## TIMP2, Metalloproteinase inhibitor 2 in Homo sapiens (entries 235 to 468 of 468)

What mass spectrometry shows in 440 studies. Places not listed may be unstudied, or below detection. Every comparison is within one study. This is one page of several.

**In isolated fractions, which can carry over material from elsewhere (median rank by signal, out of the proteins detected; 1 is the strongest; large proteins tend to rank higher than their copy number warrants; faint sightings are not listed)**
- HS-5 cells, culture medium — no. 87 of 1900 (1 study)
- myotubes, culture medium — no. 100 of 2500 (1 study)
- mesenchymal stromal cells, extracellular vesicles — no. 98 of 2200 (1 study)
- glioblastoma cells, culture medium — no. 100 of 2300 (2 studies, 77 to 130)
- HEK293 cells, culture medium — no. 110 of 2500 (1 study)
- cancer-associated fibroblasts, culture medium — no. 110 of 2300 (2 studies, 100 to 110)
- HCC4011 cells, culture medium — no. 67 of 850 (1 study)
- HUVEC, culture medium — no. 130 of 3100 (1 study)
- breast cancer cell lines, culture medium — no. 92 of 1500 (1 study)
- adipose-derived mesenchymal stromal cells, culture medium — no. 72 of 870 (4 studies, 24 to 120)
- tumoroids, culture medium — no. 68 of 760 (1 study)
- dermal fibroblasts, culture medium — no. 58 of 540 (3 studies, 33 to 250)
- hTERT-RPE1 cells, culture medium — no. 59 of 540 (1 study)
- HEK293T cells, culture medium — no. 100 of 1600 (1 study)
- aorta, heparin cation exchange peak — no. 120 of 1900 (1 study)
- mesenchymal stromal cells, culture medium — no. 35 of 150 (1 study)
- HepaRG cells, culture medium — no. 49 of 260 (1 study)
- Caco-2 cells, culture medium — no. 140 of 2100 (2 studies, 110 to 170)
- Wharton's jelly mesenchymal stem cells, culture medium — no. 34 of 120 (1 study)
- HCC4006 cells, culture medium — no. 91 of 850 (1 study)
- pancreatic stellate cells, culture medium — no. 150 of 2100 (1 study)
- pancreatic cancer cell lines, culture medium — no. 170 of 2900 (2 studies, 95 to 250)
- pancreatic cells, culture medium — no. 63 of 370 (1 study)
- COLO 205 cells, culture medium — no. 160 of 2200 (1 study)
- neutrophils, neutrophil extracellular traps — no. 86 of 640 (1 study)
- cerebral organoids, extracellular vesicles — no. 120 of 1300 (1 study)
- keratinocytes, culture medium — no. 120 of 1200 (1 study)
- endometrial stromal cells, culture medium — no. 87 of 620 (1 study)
- induced pluripotent stem cells, culture medium — no. 140 of 1600 (1 study)
- HT-29 cells, culture medium — no. 170 of 2200 (1 study)
- SUIT-2 cells, culture medium — no. 180 of 1900 (1 study)
- cerebrospinal fluid, bead-enriched fraction — no. 130 of 880 (1 study)
- iPSC-derived cardiomyocytes, culture medium — no. 170 of 1500 (1 study)
- lung cancer cell lines, culture medium — no. 280 of 4100 (1 study)
- LS1034 cells, culture medium — no. 350 of 5700 (1 study)
- IMR-90 cells, culture medium — no. 78 of 270 (1 study)
- cerebrospinal fluid, depleted of abundant proteins — no. 180 of 1400 (2 studies, 180 to 190)
- PANC-1 cells, culture medium — no. 230 of 2200 (2 studies, 130 to 330)
- SW1573 cells, culture medium — no. 150 of 970 (1 study)
- HPDE cells, culture medium — no. 230 of 2000 (1 study)
- H3255 cells, culture medium — no. 150 of 840 (1 study)
- AC16 cells, extracellular vesicles — no. 240 of 2000 (1 study)
- JEG-3 cells, extracellular vesicles (Homo sapiens with Zika virus) — no. 220 of 1600 (1 study)
- aqueous humor, depleted of abundant proteins — no. 130 of 530 (1 study)
- H2228 cells, culture medium — no. 200 of 1300 (1 study)
- HCC4018 cells, culture medium — no. 220 of 1500 (1 study)
- H522 cells, culture medium — no. 210 of 1300 (1 study)
- articular cartilage explants, culture medium — no. 120 of 460 (1 study)
- JEG-3 cells, extracellular vesicles — no. 240 of 1600 (1 study)
- nasal epithelial cells, mucus — no. 370 of 4000 (1 study)
- BxPC-3 cells, culture medium — no. 300 of 2600 (1 study)
- N/TERT keratinocytes, culture medium — no. 170 of 740 (1 study)
- 3D bone model, culture medium — no. 300 of 2300 (1 study)
- vascular smooth muscle cells, extracellular vesicles — no. 170 of 740 (1 study)
- glioma cells, extracellular vesicles — no. 200 of 980 (1 study)
- KM12L4a cells, culture medium — no. 340 of 2700 (1 study)
- cardiac progenitor cells, extracellular vesicles — no. 210 of 1100 (1 study)
- LN-18 cells, culture medium — no. 150 of 510 (1 study)
- urine, extracellular vesicles — no. 360 of 2800 (2 studies, 270 to 460)
- amniotic mesenchymal stem cells, culture medium — no. 220 of 970 (1 study)
- HBEC34-KT cells, culture medium — no. 270 of 1400 (1 study)
- amniotic fluid, depleted of abundant proteins (Homo sapiens with Human cytomegalovirus) — no. 230 of 960 (1 study)
- spinal microtissues, culture medium — no. 220 of 830 (1 study)
- amniotic epithelial cells, culture medium — no. 230 of 890 (1 study)
- HepG2 cells, culture medium — no. 290 of 1100 (1 study)
- blood plasma, depleted of abundant proteins — no. 410 of 2300 (2 studies, 290 to 540)
- THP-1 macrophages, culture medium — no. 310 of 1200 (1 study)
- H1703 cells, culture medium — no. 290 of 1100 (1 study)
- neuroblastoma xenograft, plasma membrane — no. 600 of 4400 (1 study)
- cerebrospinal fluid, extracellular vesicles — no. 320 of 1300 (1 study)
- ARPE-19 cells, late endosomes — no. 470 of 2400 (1 study)
- HNSCC cell lines, culture medium — no. 540 of 3000 (1 study)
- HaCaT cells, culture medium — no. 380 of 1300 (1 study)
- RKO cells, culture medium — no. 510 of 2200 (1 study)
- MDA-MB-468 cells, culture medium — no. 540 of 2400 (1 study)
- ARPE-19 cells, early endosomes — no. 570 of 2600 (1 study)
- HCT116 cells, extracellular vesicles — no. 500 of 1800 (1 study)
- brain microvascular endothelial cells, culture medium — no. 480 of 1700 (1 study)
- THP-1 cells, culture medium — no. 550 of 2000 (1 study)
- SW480 cells, extracellular vesicles — no. 560 of 2000 (1 study)
- aorta, whole extract — no. 570 of 2000 (1 study)
- bronchial epithelial cells, mucus — no. 820 of 4000 (1 study)
- engineered vascular tissue, soluble extract — no. 1200 of 8100 (1 study)
- IMR-90 cells, soluble fraction — no. 1400 of 7100 (1 study)

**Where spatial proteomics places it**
- endoplasmic reticulum (UniProt gives secreted) — MRC-5 cells, fibroblasts
- nucleus (UniProt gives secreted) — NCI-H1568 cells, NCI-H727 cells
- plasma membrane — U2OS cells, A549 cells

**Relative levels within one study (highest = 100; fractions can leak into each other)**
- central nervous system cancer cell lines 100, autonomic ganglia cancer cell lines 80, skin cancer cell lines 73, pleura cancer cell lines 71, down to haematopoietic and lymphoid cancer cell lines 14
- BT-549 cells 100, HCC1954 cells 71, SK-BR-3 cells 67, HCC1937 cells 59, down to MCF7 cells 36
- MDA-MB-157 cells 100, SUM149PT cells 44, HCC1143 cells 44, BT-20 cells 37, down to HCC1419 cells 17
- MDA-MB-231 cells 100, HCC1937 cells 98, BT-549 cells 89, HCC2157 cells 33, down to MDA-MB-453 cells 17
- foreskin fibroblasts 100, embryoid bodies 24, induced pluripotent stem cells 19
- foreskin fibroblasts 100, embryoid bodies 41, embryonic stem cells 32
- foreskin fibroblasts 100, embryoid bodies 60, embryonic stem cells 31
- SK-MEL-3 cells 100, SK-MEL-1 cells 57, G-361 cells 45, SH-4 cells 41, down to A375 cells 3
- RPMI-8402 cells 100, MOLT-13 cells 80, P12-ICHIKAWA cells 59, TMD5 cells 55, down to COG-LL-394h cells 9
- NCI-H1975 cells culture medium 100, NCI-H1437 cells culture medium 63, NCI-H23 cells culture medium 7
- fractions of MDA-MB-231 cells: large extracellular vesicles 100, motile vesicles 57, blebbisomes 48, small extracellular vesicles 15

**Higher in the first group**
- human 1BR3-hTERT immortalized fibroblasts; 6 Gy irradiation (48 h) vs untreated, in PBRM1 knockout cells: 2.8× (n=2)
- migrasomes purified from human 786-O renal carcinoma cells; ITM2B knockdown vs control: 2.2× (n=3)
- human A431 epidermoid carcinoma cells; gefitinib (48 h) vs untreated, both with BCL6 siRNA: 1.3× (n=3)
- human A673 Ewing sarcoma cells with doxycycline-inducible EWSR1-FLI1 shRNA; doxycycline-induced EWSR1-FLI1 knockdown vs untreated: 1.9× (n=3)
- human ASC/TERT1 adipose-derived mesenchymal stem cells carrying an empty vector; osteogenic induction for 14 days vs growth medium (day 0), mock control cells: 1.7× (n=3)
- human ASC/TERT1 adipose-derived mesenchymal stem cells carrying a control shRNA vector; osteogenic induction for 14 days vs growth medium (day 0), control shRNA cells: 1.9× (n=3)
- primary human coronary artery endothelial cells cultured for 7 days; 1% O2 vs 20% O2 for 7 days: 18× (n=5)
- conditioned basal media from primary human coronary artery smooth muscle cells; wild-type anastellin (30 µM, 24 h) vs untreated: 2.6× (n=3)
- conditioned basal media from primary human coronary artery smooth muscle cells; L37AY40A mutant anastellin (30 µM, 24 h) vs untreated: 2.7× (n=3)
- 10-week cortical organoids differentiated from human induced pluripotent stem cells vs human induced pluripotent stem cells (UCLiOO017-A-1 line); cortical organoids (IDMA medium) vs undifferentiated iPSCs: quantified only in IDMA organoid (n=3)
- 10-week cortical organoids differentiated from human induced pluripotent stem cells vs human induced pluripotent stem cells (UCLiOO017-A-1 line); cortical organoids (BrainPhys medium) vs undifferentiated iPSCs: quantified only in BrainPhys organoid (n=3)
- embryoid bodies differentiated from human HS980 embryonic stem cells vs human HS980 embryonic stem cells; embryoid body differentiation vs undifferentiated stem cells: 1.9× (n=3)
- human Hap1 cells; chloroquine vs untreated: 2.3× (n=2)
- human HCC827 lung adenocarcinoma cells; gefitinib-resistant HCC827/GR vs parental HCC827: 1.8× (n=3)
- human HEK293 cells; ATP5F1B knockout vs wild type: quantified only in ATP5F1B KO (n=3)
- human HEK293T cells; miR-34a vs negative control siRNA: 1.3× (n=5)
- human HEK293T cells; MG132 vs DMSO in cysteine-free medium: 2.1× (n=4)
- human HFFF-TERT fibroblasts; MG132 (from 2 h after infection) vs no MG132, in vaccinia virus infection at 12 h: 2.2× (n=3)
- human HT-1080 fibrosarcoma cells; elesclomol with CuCl2 vs vehicle (DMSO): 1.5× (n=3)
- human HT-1080 fibrosarcoma cells; RSL3 vs vehicle (DMSO): 2× (n=3)
- human Huh7 hepatoma cells; 10 mM FAC vs untreated: 2.3× (n=4)
- human Huh7 hepatoma cells; 10 mM FAC with copper vs untreated: 2.1× (n=4)
- human IMR-32 neuroblastoma cells stably transduced with shRNA lentivirus; PHLDA1 silencing vs control shRNA: 1.6× (n=5)
- NP-40-insoluble fraction of human IMR90 lung fibroblasts; replicative senescent vs proliferative: 1.7× (n=4)
- day-12 induced neurons derived from human H9 embryonic stem cells; FAM134A/B/C, TEX264 and CCPG1 quintuple knockout vs wild type: 1.4× (n=3)
- human iPSC-derived cells carrying doxycycline-inducible NGN2, cultured feeder-free; day 14 of neuronal induction vs undifferentiated iPSCs: quantified only in Day 14 neurons (n=3)
- human iPSC-derived endothelial cells vs human induced pluripotent stem cells; iPSC-derived endothelial cells (day 21) vs undifferentiated iPSCs: 12× (n=3)
- human K029A melanoma cells; pitavastatin (24 h) vs DMSO, in BRAF-inhibitor resistant cells: 4.1× (n=3)
- immortalized human KM155C25 skeletal muscle satellite cells; differentiation day 4 (96 h) vs proliferating myoblasts (day -1): 1.4× (n=3)
- human LX-2 hepatic stellate cell line lysates; TGF-β1 vs untreated: 1.6× (n=6)
- conditioned medium of human LX-2 hepatic stellate cell line; TGF-β1 vs untreated: 1.7× (n=4)
- human MCF10A cells; TGF-β1 (10 days) vs untreated: 2.4× (n=2)
- human MDA-MB-231 breast cancer cells; PLXNB2 siRNA knockdown vs control siRNA, both as clusters: 2.5× (n=3)
- human MDA-MB-231 triple-negative breast cancer cells; cisplatin-resistant vs cisplatin-sensitive: 2.3× (n=3)
- human MDA-MB-231 triple-negative breast cancer cells; cisplatin-resistant vs cisplatin-sensitive: 2.2× (n=3)
- human MDA-MB-231 breast cancer cells; CD44 siRNA knockdown vs control: 1.3× (n=3)
- human MDA-MB-231 breast cancer cells; palbociclib (7 days) vs DMSO, in serum-containing medium: 2.6× (n=2)
- human MDA-MB-231 breast cancer cells; palbociclib (7 days) vs DMSO, serum-free medium for the last 24 h: 2.1× (n=3)
- serum-free culture medium of human MDA-MB-231 breast cancer cells; palbociclib (7 days) vs DMSO: 1.7× (n=3)
- human MDA-MB-231 triple-negative breast cancer cells; radioresistant vs parental (radiosensitive): 2× (n=3)
- human NB1 neuroblastoma cells; ALKAL2 with lorlatinib vs ALKAL2 alone, 24 h: 1.4× (n=2)
- culture supernatant of human N/TERT keratinocytes grown on fibronectin; HPV8-E7 wild type vs empty vector: 1.8× (n=6)
- human OMM2.5 uveal melanoma cells expressing Cas9 with a doxycycline-inducible CDS2 sgRNA; doxycycline-induced CDS2 knockout vs DMSO vehicle: 1.5× (n=3)
- human OVCAR3 ovarian cancer cells; wheldone (1 µM, 24 h) vs DMSO: 1.5× (n=3)
- human PANC-1 pancreatic cancer cells; RMC-7977 (168 h) vs DMSO: 2.7× (n=3)
- human pancreatic ductal adenocarcinoma cells; JWJ-01-306 (5 days) vs DMSO: 2.1× (n=3)
- human PC3 cells; compound T (48 h) vs DMSO: 1.8× (n=3)
- human ReNcell neural stem cells differentiated into neurons; day 3 vs day 0 of neuronal induction, 2D culture: 2.3× (n=2)
- human ReNcell neural stem cells differentiated into neurons; day 8 vs day 0 of neuronal induction, 2D culture: 1.7× (n=2)
- human ReNcell neural stem cells differentiated into neurons; day 18 vs day 0 of neuronal induction, 2D culture: 2× (n=2)
- in vitro differentiated human SGBS adipocytes; 10 µM TBBPA vs DMSO (8 days): 2.1× (n=4)
- human SH-SY5Y neuroblastoma cells; differentiated vs undifferentiated, wild type: quantified only in Diff WT (n=3)
- human SH-SY5Y neuroblastoma cells; retinoic acid in 10% FBS for 6 days vs undifferentiated: 3.4× (n=3)
- human SH-SY5Y neuroblastoma cells; retinoic acid then retinoic acid plus TPA in 10% FBS for 6 days vs undifferentiated: 4.1× (n=3)
- human SH-SY5Y neuroblastoma cells; retinoic acid in 3% FBS for 6 days vs undifferentiated: 4.7× (n=3)
- human SH-SY5Y neuroblastoma cells; retinoic acid then retinoic acid plus TPA in 3% FBS for 6 days vs undifferentiated: 5.1× (n=3)
- human SH-SY5Y neuroblastoma cells; differentiation for 10 days vs undifferentiated, wild type: 2.1× (n=3)
- human SKBR3 cells; 10-fold excess cysteine vs complete medium (24 h): 2× (n=3)
- human SK-MEL-2 melanoma cells; CDS2 knockout vs control sgRNA: 2.1× (n=4)
- PMA-differentiated human THP-1 macrophages; MVA infection (4 h) vs mock-infected (4 h): 2.1× (n=2)
- PMA-differentiated human THP-1 macrophages; MVA infection (12 h) vs mock-infected (12 h): 2.7× (n=2)
- PMA-differentiated human THP-1 macrophages; MVA infection with cytosine arabinoside (12 h) vs mock-infected (12 h): 2.6× (n=2)
- PMA-differentiated human THP-1 macrophages; heat-inactivated MVA (12 h) vs mock-infected (12 h): 1.8× (n=2)
- human TOV-112D ovarian cancer cells treated with transfection reagent; tRNALeu(TAA) transfection vs no tRNA, both with 100 nM camptothecin: 1.5× (n=3)
- small extracellular vesicles from human triple-negative breast cancer cells; chloroquine vs untreated: 1.4× (n=3)
- human naive pluripotent stem cells differentiated in 2D culture toward trophectoderm; 2% DMSO vs N2B27 medium without DMSO: 1.6×
- tissue-engineered human veins; reconditioning with whole blood vs decellularized: 2.4× (n=15)

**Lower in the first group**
- human 22Rv1 prostate cancer cells vs human RWPE-1 benign prostate epithelial cells; 22Rv1 prostate cancer cells vs benign RWPE-1 cells, both in MEM: quantified only in RWPE-1 MEM (n=3)
- human A549 lung carcinoma cells (lysate); actinomycin D + nutlin-3a vs untreated: quantified only in control (n=3)
- adrenal gland tissue from children; adrenocortical tumour vs normal adrenal tissue: 2× (n=32)
- purified blood neutrophil granulocytes from humans; chronic granulomatous disease vs healthy: 2× (n=5)
- blood plasma of human adults with end-stage heart failure; after vs before LVAD implantation in heart failure patients: 3.1× (n=10)
- high-abundance-protein-depleted serum from adult humans; COVID-19 patients vs healthy controls: 1.3× (n=7)
- concentrated conditioned medium of human bone marrow-derived multipotent stromal cells cultured in serum-free medium; CHIR99021 plus IFN-gamma vs IFN-gamma alone: 1.7× (n=4)
- human Calu-3 cells; SARS-CoV-2 infection (24 h) vs mock: 4.3× (n=3)
- human Calu-3 lung adenocarcinoma cells; alpha variant SARS-CoV-2 (3 days) vs not infected: 1.5× (n=3)
- human HCT116 cells with auxin-inducible degron-tagged UPF1; auxin-induced UPF1 depletion (12 h) vs DMSO: 1.6× (n=3)
- culture medium of differentiated human HepaRG cells; 5 µM tebufenpyrad (24 h) vs DMSO solvent control: 2.4× (n=3)
- culture medium of differentiated human HepaRG cells; 10 µM tebufenpyrad (24 h) vs DMSO solvent control: 9× (n=3)
- culture medium of differentiated human HepaRG cells; 10 µM tebufenpyrad vs DMSO solvent control, 4 h: 2.3× (n=3)
- culture medium of differentiated human HepaRG cells; 10 µM tebufenpyrad vs DMSO solvent control, 8 h: 2.9× (n=3)
- culture medium of differentiated human HepaRG cells; 10 µM tebufenpyrad vs DMSO solvent control, 24 h: 3.9× (n=3)
- human HFFF-TERT fibroblasts; vaccinia virus 12 h vs 18 h mock: 1.7× (n=3)
- human HFFF-TERT fibroblasts; vaccinia virus 18 h vs 18 h mock: 1.6× (n=3)
- human HMC3 microglial cells; narciclasine (24 h) vs DMSO: 4.7× (n=3)
- human Huh7 cells; 10 µM DUBTAC A1 (48 h) vs DMSO: 1.7× (n=3)
- proliferative early-passage human IMR90 lung fibroblasts; Inflachromene (5 days) vs untreated: 1.8× (n=3)
- human induced pluripotent stem cells 201B7 vs human dermal fibroblasts HDF1388 in culture; iPSC 201B7 vs parental dermal fibroblasts: 5.3× (n=3)
- human iPSC-derived (KOLF2.1J) neurons differentiated for 21 days; H1N1 (MOI 5, 48 h) vs mock infection: 1.5× (n=3)
- human iPSC-derived (KOLF2.1J) neurons differentiated for 21 days; HSV-1 (MOI 1, 5 days) vs mock infection: 1.5× (n=3)
- human JMSU1 bladder cancer cells; erdafitinib-resistant vs parental: 2.4× (n=3)
- human K029A melanoma cells; chronic BRAF-inhibitor resistant vs parental, both DMSO-treated: 5.5× (n=3)
- human K029A melanoma cells; pitavastatin plus GGPP vs pitavastatin alone, in BRAF-inhibitor resistant cells: 3.1× (n=3)
- human LNCaP prostate cancer cells vs human RWPE-1 benign prostate epithelial cells; LNCaP prostate cancer cells vs benign RWPE-1 cells, both in MEM: quantified only in RWPE-1 MEM (n=3)
- human MM.1S multiple myeloma cells; E14 (1 µM, 18 h) vs DMSO: 1.7× (n=4)
- human NCI-H1944 lung adenocarcinoma cells; IFN-γ (24 h) vs no IFN-γ, both with negative control siRNA: 1.6× (n=3)
- human NCI-H1944 lung adenocarcinoma cells; IFN-γ (48 h) vs no IFN-γ, both with negative control siRNA: 1.3× (n=3)
- human NCI-H1944 lung adenocarcinoma cells; IFN-γ (24 h) vs no IFN-γ, both with PTP4A1 siRNA: 1.7× (n=3)
- neutrophil extracellular traps released by human blood neutrophils; PAR2 agonist AC 264613 (100 µM, 3 h) vs untreated: 5.4× (n=3)
- human PANC-1 pancreatic carcinoma cells; vvDD-IL15 vaccinia virus infection vs mock: 1.3× (n=4)
- human PANC-1 pancreatic carcinoma cells; vvDD-IL2 vaccinia virus infection vs mock: 1.4× (n=4)
- conditioned medium of human pancreatic stellate cells; SHP099 vs DMSO: 1.7× (n=3)
- human PaTu-8902 pancreatic cancer cells; 5 uM brequinar (7 days) vs DMSO: 1.6× (n=3)
- human induced pluripotent stem cell-derived retinal pigment epithelium monolayers; 12 h after enzymatic dissociation vs undissociated monolayer: 1.7× (n=3)
- in vitro differentiated human SGBS adipocytes; 10 µM TBBPS vs DMSO (4 days): 1.6× (n=4)
- in vitro differentiated human SGBS adipocytes; rosiglitazone vs DMSO (8 days): 2.7× (n=3)
- in vitro differentiated human SGBS adipocytes; 10 µM TBBPS vs DMSO (8 days): 1.8× (n=4)
- human SH-SY5Y neuroblastoma cells; heterozygous USP7 knockout vs wild type, differentiated: 2.4× (n=3)
- full-thickness skin biopsies from leg wounds of healthy older adults; 2 days after wounding vs 1 day after wounding: 1.3× (n=14)
- human SKOV3-IP1 ovarian cancer cells; 500 nM decitabine vs untreated: 2.2× (n=3)
- sonicate fluid from arthroplasty components removed at revision surgery from people; periprosthetic joint infection vs non-infectious arthroplasty failure: 2.1× (n=24)
- culture supernatant of human THP-1 cells; TNF plus cycloheximide (24 h) vs before treatment: 4.1× (n=4)
- urine of adult people; CKD stage 5 vs healthy controls: 1.8× (n=6)

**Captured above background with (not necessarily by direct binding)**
- newly synthesized proteins enriched by click chemistry from culture medium of human A375 melanoma cells; AHA-labeled newly synthesized protein enrichment vs methionine-only negative control, both untreated: quantified only in AHA control (n=4)
- anti-IGF2BP3 or control IgG immunoprecipitates from human HCT116 cells; anti-IGF2BP3 pull-down vs control IgG, DMSO vehicle: quantified only in IGF2BP3 DMSO (n=3)
- anti-IGF2BP3 or control IgG immunoprecipitates from human HCT116 cells; anti-IGF2BP3 pull-down vs control IgG, tunicamycin: quantified only in IGF2BP3 tunicamycin (n=3)
- streptavidin pull-downs of biotinylated secreted proteins from human HS-5 cells; TurboID-TIMP2 pull-down vs TurboID alone: 7.9× (n=2)
- streptavidin pull-downs of biotinylated secreted proteins from human HT1080 cells; TurboID-TIMP2 pull-down vs TurboID alone: quantified only in TurboID-TIMP2 (n=2)
- streptavidin pull-downs of biotinylated secreted proteins from human HT1080 cells; TIMP2-TurboID pull-down vs TurboID alone, both with concanavalin A: quantified only in TIMP2-TurboID (n=2)
- streptavidin pull-downs of biotinylated secreted proteins from human HT1080 cells; TurboID-TIMP2 pull-down vs TurboID alone, both with concanavalin A: quantified only in TurboID-TIMP2 (n=2)
- streptavidin pull-downs of biotinylated secreted proteins from human HT1080 cells; TIMP2-TurboID pull-down vs TurboID alone, both with PMA: quantified only in TIMP2-TurboID (n=2)
- streptavidin pull-downs of biotinylated secreted proteins from human HT1080 cells; TurboID-TIMP2 pull-down vs TurboID alone, both with PMA: quantified only in TurboID-TIMP2 (n=2)

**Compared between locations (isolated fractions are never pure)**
- Homo sapiens; embryonal carcinoma cells vs foreskin fibroblasts: quantified only in Fibroblasts (n=3)
- guanidine-HCl extracts of thoracic aortic aneurysm tissue from patients; anion exchange late peak vs protein extract: 3.1× lower (n=3)
- guanidine-HCl extracts of thoracic aortic aneurysm tissue from patients; heparin cation exchange peak vs protein extract: 19× higher (n=4)
- Homo sapiens cardiac progenitor cells extracellular vesicles; P1 subpopulation vs unfractionated bulk sEVs: 4.4× lower (n=4)
- Homo sapiens cardiac progenitor cells extracellular vesicles; P2 subpopulation vs unfractionated bulk sEVs: 3× lower (n=4)
- small extracellular vesicles from human cardiac progenitor cell cultures, SEC-separated; P3 vs P2 subpopulation: 4.5× higher (n=4)
- Homo sapiens cerebrospinal fluid; extracellular vesicles vs input CSF: 2.3× lower (n=2, technical repeats)
- Homo sapiens; embryonic stem cells vs foreskin fibroblasts: quantified only in Fibroblasts (n=3)
- Homo sapiens; fibroblasts vs iPSCs: 5.3× higher (n=3)
- Homo sapiens; foreskin fibroblasts vs H9 embryonic stem cells: 3.1× higher (n=3)
- Homo sapiens; foreskin fibroblasts vs HS980 embryonic stem cells: 3.1× higher (n=3)
- Homo sapiens; low-density vs normal-density neutrophils, both from G-CSF-treated donors: 6× lower (n=6)
- extracellular vesicles from human MDA-MB-231 breast cancer cells; MoVes vs small EVs: 4.1× higher (n=3)
- Homo sapiens; subacromial bursa vs supraspinatus tendon: 3.9× lower (n=7)